Title: CSNK1D (Casein kinase I isoform delta), Homo sapiens [P48730] (entries 1 to 235 of 470)

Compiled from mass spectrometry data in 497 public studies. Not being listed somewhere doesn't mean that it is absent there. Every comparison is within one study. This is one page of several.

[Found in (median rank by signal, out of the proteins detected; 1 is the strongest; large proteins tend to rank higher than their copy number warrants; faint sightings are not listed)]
• hair shaft  rank 210 of 440 (2 studies, 160 to 260)
• NBL-S cells  rank 730 of 3900 (1 study)
• NLF cells  rank 820 of 3600 (1 study)
• Mast97 cells  rank 1500 of 8700 (1 study)
• MAST109 cells  rank 1500 of 8700 (1 study)
• KM12 cells  rank 1400 of 6700 (1 study)
• stratum corneum  rank 1100 of 3500 (1 study)
• SEM cells  rank 1800 of 8100 (1 study)
• soleus muscle  rank 1500 of 5800 (1 study)
• KCNR cells  rank 1900 of 8700 (1 study)
• jejunal enteroids  rank 1600 of 6700 (1 study)
• Flp-In T-REx 293 cells  rank 1800 of 8300 (1 study)
• HMC3 cells  rank 2000 of 8100 (2 studies, 1500 to 2600)
• white matter  rank 1400 of 4000 (2 studies, 720 to 2200)
• hESC-derived organoids  rank 1900 of 7200 (1 study)
• HMy2.C1R cells  rank 2000 of 7700 (1 study)
• OE33 cells  rank 1700 of 5500 (1 study)
• craniopharyngioma  rank 1700 of 5300 (1 study)
• bronchial epithelial cells (Homo sapiens with Severe acute respiratory syndrome coronavirus 2)  rank 1700 of 5400 (1 study)
• urothelial cells (Homo sapiens with BK polyomavirus)  rank 2100 of 7500 (1 study)
• RKO cells  rank 2000 of 6500 (6 studies, 1400 to 4000)
• lung tumor  rank 2000 of 6800 (2 studies, 1400 to 2700)
• MFM223 and MDA-MB-231 cells  rank 2100 of 6900 (1 study)
• enteroids  rank 2000 of 6300 (1 study)
• middle temporal gyrus  rank 1400 of 3200 (1 study)
• bronchial epithelial cells  rank 1900 of 5500 (1 study)
• EA.hy926 cells  rank 2300 of 7900 (2 studies, 1800 to 2700)
• NIH:OVCAR-3 cells  rank 1800 of 4900 (1 study)
• bronchial epithelial cells (Homo sapiens with Severe acute respiratory syndrome-related coronavirus)  rank 1900 of 5400 (1 study)
• urothelial cells  rank 2300 of 7500 (1 study)
• CHP-212 cells  rank 1100 of 1900 (1 study)
• T24 cells  rank 2000 of 6100 (2 studies, 1200 to 2900)
• LNCaP AI cells  rank 2200 of 6700 (1 study)
• cardiac organoids  rank 2200 of 6600 (1 study)
• sensorimotor cortex  rank 1500 of 3200 (1 study)
• pheochromocytoma cells  rank 1600 of 3600 (1 study)
• MD55A3 cells  rank 2400 of 7700 (1 study)
• RD cells (Homo sapiens with Enterovirus A71)  rank 1400 of 2600 (1 study)
• EGI-1 cells  rank 2100 of 5800 (1 study)
• BT-474 cells  rank 2200 of 6100 (3 studies, 2100 to 2400)
• HCT-15 cells  rank 2100 of 5400 (1 study)
• skin organoid epidermis  rank 2400 of 7100 (1 study)
• SNU-387 cells  rank 2200 of 6300 (2 studies, 910 to 3600)
• MCF10A cells  rank 2400 of 7300 (4 studies, 1900 to 2700)
• iPSC-derived cortical neurons  rank 2100 of 5500 (2 studies, 1700 to 2500)
• pluripotent stem cells  rank 2200 of 5600 (1 study)
• iPSC-derived astrocytes (Homo sapiens with JC polyomavirus)  rank 2500 of 7600 (1 study)
• NCI-H660 cells  rank 2800 of 9500 (1 study)
• frontal cortex  rank 2200 of 5500 (2 studies)
• liver sinusoidal endothelial cells  rank 2500 of 6800 (1 study)
• colon organoids  rank 2600 of 7500 (1 study)
• breast tumor  rank 2100 of 4900 (3 studies, 1900 to 2700)
• kidney tubular epithelial cells  rank 2900 of 9200 (1 study)
• HEL cells  rank 2300 of 5500 (1 study)
• cultured cancer cells  rank 2800 of 8300 (1 study)
• induced neurons  rank 2900 of 8700 (2 studies, 1900 to 3800)
• HCT116 cells  rank 2400 of 6000 (19 studies, middle half 2100 to 2900)
• luminal progenitor cells  rank 2400 of 5800 (1 study)
• dermal fibroblasts  rank 2500 of 6400 (3 studies, 2300 to 4300)
• AML cells  rank 2400 of 5700 (1 study)
• SW480 cells  rank 2700 of 6900 (7 studies, 2400 to 3700)
• intestinal epithelial cell monolayers  rank 2400 of 5500 (1 study)
• SK-N-BE(2) cells (Homo sapiens with Human alphaherpesvirus 3)  rank 2400 of 5600 (1 study)
• iPSC-derived cardiomyocytes  rank 2700 of 7100 (2 studies, 2100 to 3300)
• pancreatic cancer cells  rank 2700 of 7000 (2 studies, 2400 to 3000)
• MCF-7 cells  rank 2700 of 6900 (15 studies, middle half 2400 to 3100)
• A2780 cells  rank 2800 of 7300 (3 studies, 2500 to 4300)
• H1299 cells  rank 2800 of 7500 (2 studies, 2600 to 3000)
• cervical squamous cell carcinoma cells  rank 2600 of 6300 (1 study)
• IGROV1 cells  rank 2300 of 5200 (1 study)
• T47D cells  rank 2500 of 5900 (3 studies, 2200 to 2700)
• colon goblet cells  rank 2700 of 6800 (1 study)
• embryoid bodies  rank 2800 of 7200 (1 study)
• MM6 cells  rank 2500 of 5900 (1 study)
• HT-29 cells  rank 2800 of 7100 (6 studies, 1600 to 3400)
• iPSC-derived microglia  rank 2700 of 6700 (2 studies, 2500 to 2900)
• ES-2 cells  rank 2300 of 4800 (1 study)
• SW1990 cells  rank 2800 of 7000 (1 study)
• Panc 10.05 cells  rank 2500 of 5500 (1 study)
• HFF-1 cells  rank 2900 of 7200 (2 studies, 2200 to 3600)
• MO3.13 cells  rank 1900 of 3100 (1 study)
• CD4+ T cells  rank 3000 of 7700 (2 studies, 2700 to 3400)
• A549 cells (Homo sapiens with Influenza A virus)  rank 3200 of 8800 (2 studies, 2000 to 4500)
• iPSC-derived neurons  rank 2800 of 6600 (5 studies, 2800 to 3900)
• hTERT RPE-1 cells  rank 3100 of 7800 (2 studies, 2400 to 3700)
• NCH82 cells  rank 1800 of 2600 (1 study)
• 22Rv1 cells  rank 2700 of 6000 (5 studies, 2000 to 3800)
• iPSC-derived podocytes  rank 2000 of 3400 (1 study)
• glioblastoma  rank 3200 of 8300 (2 studies, 2500 to 3900)
• HL-60 cells  rank 2700 of 5700 (3 studies, 2400 to 3500)
• jejunal enterocytes  rank 2800 of 6200 (1 study)
• HPAC cells  rank 2800 of 6100 (1 study)
• CaOV3 cells  rank 2500 of 5000 (1 study)
• LNCaP cells  rank 2900 of 6600 (3 studies, 2700 to 3800)
• renal proximal tubular epithelial cells (Homo sapiens with BK polyomavirus)  rank 3100 of 7500 (1 study)
• transplanted colon organoids  rank 2400 of 4700 (1 study)
• colorectal cancer organoids  rank 2900 of 6400 (1 study)
• lung adenocarcinoma cells  rank 3000 of 7100 (2 studies, 2700 to 3300)
• HBEC3-KT cells  rank 2400 of 4600 (1 study)
• skeletal muscle fibers  rank 2000 of 3200 (1 study)
• HCCLM3 cells  rank 2700 of 5800 (1 study)
• SU.86.86 cells  rank 3200 of 7900 (1 study)
• renal proximal tubular epithelial cells  rank 3100 of 7500 (1 study)
• cardiac fibroblasts  rank 2300 of 3900 (1 study)
• SK-N-BE(2) cells  rank 2700 of 5600 (1 study)
• HLE-B3 cells  rank 2500 of 4600 (1 study)
• PSN1 cells  rank 3400 of 8900 (1 study)
• Mono-Mac-6 cells  rank 2900 of 6000 (1 study)
• occipital cortex  rank 2300 of 3800 (1 study)
• AC16 cells  rank 3000 of 6500 (2 studies, 2600 to 3400)
• HEK293T cells  rank 3200 of 7500 (12 studies, middle half 2900 to 4000)
• astrocytes  rank 2800 of 5600 (1 study)
• substantia nigra  rank 2600 of 5000 (2 studies, 2300 to 3000)
• myocardium  rank 2900 of 6000 (1 study)
• temporal cortex  rank 2700 of 5300 (1 study)
• metastatic pancreatic ductal adenocarcinoma tumor  rank 3100 of 7000 (1 study)
• DLD-1 cells  rank 3500 of 8900 (3 studies, 2200 to 4000)
• KYSE-270 cells  rank 3400 of 8300 (1 study)
• keratinocytes  rank 2400 of 4000 (2 studies, 2200 to 2500)
• SH-SY5Y cells  rank 3300 of 7500 (11 studies, middle half 3100 to 3800)
• EBC-1 cells  rank 3200 of 7100 (1 study)
• exocrine pancreas  rank 3100 of 6700 (1 study)
• Ramos cells  rank 3100 of 6600 (3 studies, 2900 to 3800)
• microglia  rank 3300 of 7200 (1 study)
• foreskin fibroblasts  rank 3300 of 7200 (1 study)
• LS1034 cells  rank 3400 of 7900 (1 study)
• fibroblasts  rank 3400 of 7600 (1 study)
• A-498 cells  rank 3300 of 7400 (1 study)
• AsPC-1 cells  rank 3100 of 6700 (1 study)
• astrocytes (Homo sapiens with Severe acute respiratory syndrome coronavirus 2)  rank 2900 of 5600 (1 study)
• MDA-MB-468 cells  rank 3600 of 8800 (2 studies, 2600 to 4600)
• Hs 578T cells  rank 2900 of 5500 (1 study)
• SK-MEL-28 cells  rank 4000 of 11000 (1 study)
• OVSAHO cells  rank 2700 of 5000 (1 study)
• K562 cells  rank 3100 of 6200 (15 studies, middle half 2900 to 3500)
• Calu-3 cells (Homo sapiens with Severe acute respiratory syndrome coronavirus 2)  rank 3400 of 7400 (3 studies, 3000 to 4900)
• pancreatic stellate cells  rank 2500 of 4200 (1 study)
• lymphoma cell lines  rank 3700 of 9100 (1 study)
• A549 cells  rank 3300 of 7300 (17 studies, middle half 2700 to 3800)
• iPSC-derived macrophages  rank 3300 of 7200 (2 studies, 3200 to 3400)
• pericytes  rank 3200 of 6500 (1 study)
• naive pluripotent stem cells  rank 2600 of 4300 (1 study)
• UT-7 cells  rank 3000 of 5900 (1 study)
• AGS cells  rank 2900 of 5300 (3 studies, 2600 to 3600)
• Huh7 cells  rank 3400 of 7500 (8 studies, middle half 2800 to 4400)
• MDA-MB-231 cells  rank 3200 of 6400 (11 studies, middle half 2600 to 3600)
• LP-1 cells  rank 3600 of 8100 (1 study)
• astrocytes (Homo sapiens with Human immunodeficiency virus 1 with Severe acute respiratory syndrome coronavirus 2)  rank 3000 of 5600 (1 study)
• WM239A cells  rank 3400 of 7200 (1 study)
• HepG2 cells  rank 3500 of 7800 (11 studies, middle half 3200 to 3800)
• nasal mucosa  rank 2500 of 4000 (1 study)
• LPS141 cells  rank 3200 of 6600 (1 study)
• CuFi-5 cells  rank 2400 of 3700 (1 study)
• HGEK-16 gingival keratinocytes (Homo sapiens with Aggregatibacter aphrophilus with Aggregatibacter actinomycetemcomitans)  rank 2300 of 3300 (1 study)
• brain microvascular endothelial cells  rank 2800 of 4900 (3 studies, 2100 to 2800)
• HGEK-16 gingival keratinocytes (Homo sapiens with Aggregatibacter actinomycetemcomitans)  rank 2300 of 3300 (1 study)
• OCI-AML3 cells  rank 3100 of 6000 (1 study)
• THP-1 cells  rank 3100 of 6000 (11 studies, middle half 2900 to 3500)
• jejunal mucosa  rank 3200 of 6400 (1 study)
• coronary artery smooth muscle cells  rank 2600 of 4000 (1 study)
• Kasumi-1 cells  rank 3100 of 5900 (1 study)
• H460 cells  rank 3300 of 6500 (1 study)
• HEK293T cells (Homo sapiens with Severe acute respiratory syndrome coronavirus 2)  rank 2900 of 5200 (1 study)
• RS4;11 cells  rank 3100 of 5800 (1 study)
• temporal lobe  rank 2500 of 3800 (1 study)
• hepatic stellate cells  rank 3200 of 6400 (1 study)
• adrenal gland  rank 3400 of 6900 (2 studies, 2700 to 4000)
• pancreatic islets  rank 3100 of 5800 (2 studies)
• KURAMOCHI cells  rank 2900 of 5100 (1 study)
• brain  rank 2900 of 5100 (3 studies, 2900 to 3300)
• HUVEC-CS cells  rank 3100 of 5900 (1 study)
• NCI-H929 cells  rank 3700 of 8500 (1 study)
• head and neck squamous cell carcinoma tumor  rank 3900 of 9200 (1 study)
• brain organoids (Homo sapiens with Oropouche virus)  rank 2900 of 5200 (1 study)
• PC-3 cells  rank 3300 of 6600 (6 studies, 2600 to 5000)
• SET-2 cells  rank 3100 of 5900 (1 study)
• neural stem cells  rank 3700 of 8400 (2 studies, 3200 to 4300)
• LX-2 cells  rank 3500 of 7300 (2 studies, 3300 to 3700)
• intestinal organoid monolayers (Homo sapiens with microbial community)  rank 3300 of 6300 (1 study)
• colon cancer cells  rank 3200 of 6100 (1 study)
• lentoid bodies  rank 3800 of 8700 (1 study)
• MOLT-4 cells  rank 2900 of 5000 (1 study)
• N/TERT keratinocytes  rank 2800 of 4700 (1 study)
• parietal cortex  rank 2500 of 3700 (1 study)
• JHOC-5 cells  rank 3400 of 6900 (2 studies, 2200 to 4700)
• KM12SM cells  rank 3400 of 6700 (1 study)
• ML-2 cells  rank 3200 of 5800 (1 study)
• iPSC-derived myoblasts  rank 3100 of 5700 (1 study)
• Merkel cell carcinoma xenograft tumor (Homo sapiens with Mus musculus)  rank 4300 of 11000 (1 study)
• SCC13 cells  rank 2700 of 4400 (1 study)
• U2OS cells  rank 3300 of 6400 (9 studies, middle half 2800 to 3500)
• hepatocytes  rank 3000 of 5100 (1 study)
• oral squamous cell carcinoma  rank 2800 of 4600 (1 study)
• SIG-M5 cells  rank 3200 of 5800 (1 study)
• OPM-2 cells  rank 3800 of 8100 (1 study)
• KM12C cells  rank 3400 of 6800 (1 study)
• PLB-985 cells  rank 3200 of 5900 (1 study)
• hippocampus  rank 2900 of 4700 (2 studies, 2600 to 3200)
• OCI-AML2 cells  rank 3300 of 6100 (1 study)
• SK-OV-3 cells  rank 2800 of 4400 (2 studies, 2500 to 3100)
• SKM-1 cells  rank 3300 of 6000 (1 study)
• intermediate monocytes  rank 2700 of 4100 (1 study)
• MOLM-13 cells  rank 3700 of 7600 (2 studies, 3500 to 3800)
• EOL-1 cells  rank 3200 of 5900 (1 study)
• skin fibroblasts  rank 3600 of 7300 (2 studies, 3400 to 3900)
• Ewing sarcoma cells  rank 3600 of 7300 (1 study)
• U251 cells  rank 3500 of 6600 (2 studies)
• NT2-D1 cells  rank 3000 of 4800 (1 study)
• COR-L24 cells  rank 3900 of 8500 (1 study)
• K029A cells  rank 3500 of 6600 (1 study)
• BT-549 cells  rank 3600 of 7000 (3 studies, 2700 to 4300)
• germinal vesicle oocytes  rank 3300 of 6000 (1 study)
• Jurkat cells  rank 3500 of 6900 (6 studies, 3000 to 4700)
• colorectal adenoma  rank 3100 of 5200 (2 studies)
• SUM159PT cells  rank 3400 of 6400 (2 studies, 2800 to 4000)
• MM1 cells  rank 3400 of 6400 (2 studies, 3300 to 3500)
• H441 cells  rank 3800 of 7700 (2 studies, 3700 to 3800)
• stem cell-derived cerebral organoids  rank 3200 of 5600 (1 study)
• T cells  rank 2900 of 4600 (2 studies, 2400 to 3400)
• HaCaT cells  rank 3900 of 8400 (3 studies, 3300 to 4000)
• A375 cells  rank 3500 of 6800 (7 studies, 3200 to 6100)
• 1321N1 cells  rank 4500 of 11000 (1 study)
• pleura  rank 3200 of 5500 (1 study)
• OCI-AML5 cells  rank 3300 of 5900 (1 study)
• SD-1 cells  rank 3300 of 5700 (1 study)
• TT cells  rank 3900 of 8100 (1 study)
• PL-21 cells  rank 3300 of 5700 (1 study)
• heart  rank 2900 of 4300 (2 studies, 2700 to 3100)
• iPSC-derived dopaminergic neurons  rank 4100 of 8800 (1 study)
• MV4-11 cells  rank 3600 of 6700 (5 studies, 2600 to 4000)
• medulloblastoma  rank 3900 of 7700 (2 studies, 3200 to 4500)
• THP-1 macrophages  rank 3200 of 5200 (2 studies, 2800 to 3500)
• A549-ACE2 cells (Homo sapiens with Severe acute respiratory syndrome-related coronavirus)  rank 3300 of 5700 (1 study)
• peripheral blood mononuclear cells  rank 3500 of 6300 (1 study)
• pericytes (Homo sapiens with Human immunodeficiency virus 1 with Severe acute respiratory syndrome coronavirus 2)  rank 3600 of 6500 (1 study)